Title: ITCH E3 ubiquitin-protein ligase, Equus caballus [A0A9L0RPW5]

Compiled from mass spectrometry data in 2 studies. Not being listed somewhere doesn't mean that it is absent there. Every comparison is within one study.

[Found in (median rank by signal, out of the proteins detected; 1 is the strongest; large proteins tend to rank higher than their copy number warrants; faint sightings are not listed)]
• articular cartilage: no. 2100 of 3000 (1 study)
• common digital extensor tendon: no. 2500 of 3800 (1 study)
• deep digital flexor tendon: no. 2600 of 3900 (1 study)
• superficial digital flexor tendon: no. 2900 of 4600 (1 study)